Title: Arabidopsis thaliana Haloacid dehalogenase-like hydrolase (HAD) superfamily protein (At2g41250) [AT2G41250]

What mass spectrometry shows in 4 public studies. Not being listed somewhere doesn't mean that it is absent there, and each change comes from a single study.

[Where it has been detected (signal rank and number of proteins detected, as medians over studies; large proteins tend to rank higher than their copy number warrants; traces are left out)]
• leaf — no. 2600 of 4300 (1 study)

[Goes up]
• ciaf1-1 mutant vs wild type Col-0 [leaves of mature rosette of Arabidopsis thaliana]: 1.4× (n=2)
• pNHP1 line vs wild type [leaves of 28-day-old Arabidopsis thaliana plants]: 3.1× (n=3)
• pNHP2 line vs wild type [leaves of 28-day-old Arabidopsis thaliana plants]: 3.5× (n=3)

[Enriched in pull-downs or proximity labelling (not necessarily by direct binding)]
• mtIF3-HA pull-down vs wild-type control pull-down [anti-HA pull-downs from mitochondria purified from Arabidopsis thaliana]: quantified only in mtIF3-HA (n=2)